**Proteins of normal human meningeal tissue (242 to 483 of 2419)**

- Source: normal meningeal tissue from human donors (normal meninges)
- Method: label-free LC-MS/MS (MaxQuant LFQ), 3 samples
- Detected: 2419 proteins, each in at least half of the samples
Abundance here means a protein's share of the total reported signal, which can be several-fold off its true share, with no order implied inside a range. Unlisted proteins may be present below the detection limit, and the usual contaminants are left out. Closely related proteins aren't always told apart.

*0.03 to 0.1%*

| symbol | name |
| --- | --- |
| ABI3BP | Target of Nesh-SH3 |
| ACTR3 | Actin-related protein 3 |
| ADD3 | Gamma-adducin |
| ADH1B/ADH1C | All-trans-retinol dehydrogenase [NAD(+)] ADH1B |
| ADH5 | Alcohol dehydrogenase class-3 |
| AEBP1 | Adipocyte enhancer-binding protein 1 |
| AHCYL2 | Adenosylhomocysteinase 3 |
| AKR1B1 | Aldo-keto reductase family 1 member B1 |
| AKR7A2 | Aflatoxin B1 aldehyde reductase member 2 |
| ALAD | Delta-aminolevulinic acid dehydratase |
| AMPH | Amphiphysin |
| AP2A2 | AP-2 complex subunit alpha-2 |
| ARHGDIA | Rho GDP-dissociation inhibitor 1 |
| ARPC2 | Actin-related protein 2/3 complex subunit 2 |
| ATP5PB | ATP synthase peripheral stalk subunit b, mitochondrial |
| ATP5PD | ATP synthase peripheral stalk subunit d, mitochondrial |
| ATP6V1B2 | V-type proton ATPase subunit B, brain isoform |
| B7Z2X4 | cDNA FLJ53327, highly similar to Gelsolin |
| BASP1 | Brain acid soluble protein 1 |
| BGN | Biglycan |
| BLVRB | Flavin reductase (NADPH) |
| C5 | Complement C5 |
| CACNA2D1 | Dihydropyridine receptor alpha 2 subunit |
| CCT2 | T-complex protein 1 subunit beta |
| CCT5 | T-complex protein 1 subunit epsilon |
| CCT8 | T-complex protein 1 subunit theta |
| CD81 | CD81 antigen |
| CLU | Clusterin |
| CNDP2 | Cytosolic non-specific dipeptidase |
| CNP | 2',3'-cyclic-nucleotide 3'-phosphodiesterase |
| CNTNAP1 | Contactin-associated protein 1 |
| COL1A1 | Collagen alpha-1(I) chain |
| CORO1C | Coronin-1C |
| COX2 | Cytochrome c oxidase subunit 2 |
| CRMP1 | Collapsin response mediator protein 1 isoform A |
| CRYAB | Alpha-crystallin B chain |
| CRYZ | Quinone oxidoreductase |
| CSE1L | Exportin-2 |
| CSRP2 | Cysteine and glycine-rich protein 2 |
| CYB5R3 | NADH-cytochrome b5 reductase 3 |
| CYCS | Cytochrome c |
| CYRIB | CYFIP-related Rac1 interactor B |
| DLD | Dihydrolipoyl dehydrogenase, mitochondrial |
| DLST | Dihydrolipoyllysine-residue succinyltransferase component of 2-oxoglutarate dehydrogenase complex, mitochondrial |
| DPP6 | A-type potassium channel modulatory protein DPP6 |
| DPYSL3 | Dihydropyrimidinase-related protein 3 |
| DRIP4 | Dopamine receptor interacting protein 4 |
| ECH1 | Delta(3,5)-Delta(2,4)-dienoyl-CoA isomerase, mitochondrial |
| EEF2 | Elongation factor 2 |
| ETFA | Electron transfer flavoprotein subunit alpha, mitochondrial |
| ETFB | Electron transfer flavoprotein subunit beta |
| FABP3 | Fatty acid-binding protein, heart |
| FASN | Fatty acid synthase |
| FGA | Fibrinogen alpha chain |
| FGB | Fibrinogen beta chain |
| FH | Fumarate hydratase, mitochondrial |
| FHL1 | Four and a half LIM domains protein 1 |
| FMOD | Fibromodulin |
| FN1 | Fibronectin |
| FSCN1 | Fascin |
| GDA | Guanine deaminase |
| GLOD4 | Glyoxalase domain-containing protein 4 |
| GLUL | Glutamine synthetase |
| GPM6A | Neuronal membrane glycoprotein M6-a |
| GSTM3 | Glutathione S-transferase Mu 3 |
| H1-0 | Histone H1.0 |
| H1-2 | Histone H1.2 |
| H2AC20/H2AC18 | Histone H2A type 2-C |
| HADHB | Trifunctional enzyme subunit beta, mitochondrial |
| HEL-213 | Epididymis luminal protein 213 |
| HNRNPA2B1 | Heterogeneous nuclear ribonucleoproteins A2/B1 |
| HNRNPK | Heterogeneous nuclear ribonucleoprotein K |
| HPRT1 | Hypoxanthine-guanine phosphoribosyltransferase |
| HSPA4 | Heat shock 70 kDa protein 4 |
| HSPA9 | Stress-70 protein, mitochondrial |
| HSPE1 | 10 kDa heat shock protein, mitochondrial |
| ICAM5 | Intercellular adhesion molecule 5 |
| IDH3A | Isocitrate dehydrogenase [NAD] subunit alpha, mitochondrial |
| IGHM | Immunoglobulin heavy constant mu |
| IGSF8 | Immunoglobulin superfamily member 8 |
| INA | Alpha-internexin |
| IQGAP1 | Ras GTPase-activating-like protein IQGAP1 |
| ITGB1 | Integrin beta-1 |
| L1CAM | Neural cell adhesion molecule L1 |
| LAMB2 | Laminin subunit beta-2 |
| LGALS1 | Galectin-1 |
| MAP1B | Microtubule-associated protein 1B |
| MCAM | Cell surface glycoprotein MUC18 |
| MYH10 | Myosin-10 |
| MYL12A/MYL12B | Myosin regulatory light chain 12A |
| MYLK | Myosin light chain kinase, smooth muscle |
| MYO5A | Unconventional myosin-Va |
| MYOF | Myoferlin |
| NCAN | Neurocan core protein |
| NCDN | Neurochondrin |
| NDRG2 | Protein NDRG2 |
| NDUFS1 | NADH-ubiquinone oxidoreductase 75 kDa subunit, mitochondrial |
| NEFL | Neurofilament light polypeptide |
| NELL2 | Protein kinase C-binding protein NELL2 |
| NRCAM | Neuronal cell adhesion molecule |
| OGDH | 2-oxoglutarate dehydrogenase, mitochondrial |
| OLFML1 | Olfactomedin-like protein 1 |
| OLFML3 | Olfactomedin-like protein 3 |
| OPA1 | Dynamin-like GTPase OPA1, mitochondrial |
| OXCT1 | Succinyl-CoA:3-ketoacid coenzyme A transferase 1, mitochondrial |
| PACSIN1 | Protein kinase C and casein kinase substrate in neurons protein 1 |
| PADI2 | Protein-arginine deiminase type-2 |
| PDHA1 | Pyruvate dehydrogenase E1 component subunit alpha, somatic form, mitochondrial |
| PDIA3 | Protein disulfide-isomerase A3 |
| PGAM1 | Phosphoglycerate mutase 1 |
| PGD | 6-phosphogluconate dehydrogenase, decarboxylating |
| PGM1 | Phosphoglucomutase-1 |
| PGM5 | Phosphoglucomutase-like protein 5 |
| PKM2 | Pyruvate kinase |
| PLCB1 | 1-phosphatidylinositol 4,5-bisphosphate phosphodiesterase beta-1 |
| PNP | Purine nucleoside phosphorylase |
| PPP2R1A | Serine/threonine-protein phosphatase 2A 65 kDa regulatory subunit A alpha isoform |
| PSAT1 | Phosphoserine aminotransferase |
| PYGM | Glycogen phosphorylase, muscle form |
| QDPR | Dihydropteridine reductase |
| RAB11B | Ras-related protein Rab-11B |
| RAB6A | Ras-related protein Rab-6A |
| RAN | GTP-binding nuclear protein Ran |
| RHOA | Transforming protein RhoA |
| RPS3 | Small ribosomal subunit protein uS3 |
| RTN4 | Reticulon-4 |
| SCRN1 | Secernin-1 |
| SEPTIN11 | Septin-11 |
| SERPINC1 | Antithrombin-III |
| SH3GL2 | Endophilin-A1 |
| SLC17A7 | Vesicular glutamate transporter 1 |
| SLC1A2 | Excitatory amino acid transporter 2 |
| SLC1A3 | Excitatory amino acid transporter 1 |
| SLC25A11 | Mitochondrial 2-oxoglutarate/malate carrier protein |
| SLC25A5 | ADP/ATP translocase 2 |
| SLC3A2 | Amino acid transporter heavy chain SLC3A2 |
| SLC8A2 | Sodium/calcium exchanger 2 |
| SOD1 | Superoxide dismutase [Cu-Zn] |
| SOD2 | Superoxide dismutase [Mn], mitochondrial |
| SUSD2 | Sushi domain-containing protein 2 |
| SYN2 | Synapsin-2 |
| TKT | Transketolase |
| TLN2 | Talin-2 |
| TPPP3 | Tubulin polymerization-promoting protein family member 3 |
| TUBB3 | Tubulin beta-3 chain |
| TUBB4A | Tubulin beta-4A chain |
| UBE2N/UBE2NL | Ubiquitin-conjugating enzyme E2 N |
| UQCRC1 | Cytochrome b-c1 complex subunit 1, mitochondrial |
| VSNL1 | Visinin-like protein 1 |
| YWHAG | 14-3-3 protein gamma |

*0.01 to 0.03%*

| gene | protein name |
| --- | --- |
| ABAT | 4-aminobutyrate aminotransferase, mitochondrial |
| ACAT1 | Acetyl-CoA acetyltransferase, mitochondrial |
| ACTN2 | Alpha-actinin-2 |
| ACTR2 | Actin-related protein 2 |
| ADD1 | Alpha-adducin |
| AGL | Glycogen debranching enzyme |
| ALCAM | CD166 antigen |
| ALDH1B1 | Aldehyde dehydrogenase X, mitochondrial |
| ALDH5A1 | Aldehyde dehydrogenase 5 family member A1 isoform B |
| ANXA4 | Annexin A4 |
| APLP1 | Amyloid beta precursor like protein 1 |
| APOE | Apolipoprotein E |
| APP | Amyloid-beta precursor protein |
| ATP1B2 | Sodium/potassium-transporting ATPase subunit beta-2 |
| ATP2B1 | Plasma membrane calcium-transporting ATPase 1 |
| ATP2B2 | Plasma membrane calcium-transporting ATPase 2 |
| B3KX75 | cDNA FLJ44930 fis, clone BRAMY3015549, highly similar to Neural cell adhesion molecule L1-like protein |
| BCAN | Brevican core protein |
| CACHD1 | VWFA and cache domain-containing protein 1 |
| CALR | Calreticulin |
| CAP1 | Adenylyl cyclase-associated protein 1 |
| CAP2 | Adenylyl cyclase-associated protein 2 |
| CAPN1 | Calpain-1 catalytic subunit |
| CAPNS1 | Calpain small subunit 1 |
| CAVIN1 | Caveolae-associated protein 1 |
| CCT4 | T-complex protein 1 subunit delta |
| CCT6A | T-complex protein 1 subunit zeta |
| CD163 | Scavenger receptor cysteine-rich type 1 protein M130 |
| CD9 | CD9 antigen |
| CDC42 | Cell division control protein 42 homolog |
| CISD1 | CDGSH iron-sulfur domain-containing protein 1 |
| COL1A2 | Collagen alpha-2(I) chain |
| COL6A1 | Collagen alpha-1(VI) chain |
| DCTN1 | Dynactin subunit 1 |
| DMD | Dystrophin |
| ECHS1 | Enoyl-CoA hydratase, mitochondrial |
| EEA1 | Early endosome antigen 1 |
| EEF1A2 | Elongation factor 1-alpha 2 |
| EIF5A/EIF5AL1/EIF5A2 | Eukaryotic translation initiation factor 5A-1 |
| ENPP6 | Glycerophosphocholine cholinephosphodiesterase ENPP6 |
| EPB41L3 | Band 4.1-like protein 3 |
| FABP5 | Fatty acid-binding protein 5 |
| FDPS | Farnesyl pyrophosphate synthase |
| FLNC | Filamin-C |
| G6PD | Glucose-6-phosphate 1-dehydrogenase |
| GLO1 | Lactoylglutathione lyase |
| GRHPR | Glyoxylate reductase/hydroxypyruvate reductase |
| GSTM2 | Glutathione S-transferase Mu 2 |
| GSTO1 | Glutathione S-transferase omega-1 |
| HPCAL1 | Hippocalcin-like protein 1 |
| HSPH1 | Heat shock protein 105 kDa |
| HYOU1 | Hypoxia up-regulated protein 1 |
| I1SRC5 | UBE2L3/KRAS fusion protein |
| IGHG3 | Immunoglobulin heavy constant gamma 3 |
| IGHG4 | Immunoglobulin heavy constant gamma 4 |
| IMMT | MICOS complex subunit MIC60 |
| KPNB1 | Importin subunit beta-1 |
| LANCL1 | Glutathione S-transferase LANCL1 |
| LMOD1 | Leiomodin-1 |
| LRPPRC | Leucine-rich PPR motif-containing protein, mitochondrial |
| MACF1 | Microtubule-actin cross-linking factor 1, isoforms 1/2/3/4/5 |
| MAP2 | Microtubule-associated protein 2 |
| NCKAP1 | Nck-associated protein 1 |
| NDUFA9 | NADH dehydrogenase [ubiquinone] 1 alpha subcomplex subunit 9, mitochondrial |
| NIPSNAP1 | Protein NipSnap homolog 1 |
| NIPSNAP2 | Protein NipSnap homolog 2 |
| OTUB1 | Ubiquitin thioesterase OTUB1 |
| PFN1 | Profilin-1 |
| PGRMC1 | Membrane-associated progesterone receptor component 1 |
| PHB1 | Prohibitin 1 |
| PHB2 | Prohibitin-2 |
| PRDX3 | Thioredoxin-dependent peroxide reductase, mitochondrial |
| RAB5A | Ras-related protein Rab-5A |
| RPL22 | Large ribosomal subunit protein eL22 |
| RPL5 | Large ribosomal subunit protein uL18 |
| RPS4X | Small ribosomal subunit protein eS4, X isoform |
| SEPTIN5 | Septin-5 |
| SERPINB6 | Serpin B6 |
| SLC12A5 | Solute carrier family 12 member 5 |
| SLC2A1 | Solute carrier family 2, facilitated glucose transporter member 1 |
| SNAP91 | Clathrin coat assembly protein AP180 |
| SRI | Sorcin |
| STIP1 | Stress-induced-phosphoprotein 1 |
| STOM | Stomatin |
| SV2A | Synaptic vesicle glycoprotein 2A |
| SV2B | Synaptic vesicle glycoprotein 2B |
| SYNGR1 | Synaptogyrin-1 |
| TCP1 | T-complex protein 1 subunit alpha |
| TTR | Transthyretin |
| UQCRC2 | Cytochrome b-c1 complex subunit 2, mitochondrial |
| VAT1 | Synaptic vesicle membrane protein VAT-1 homolog |
| YWHAQ | 14-3-3 protein theta |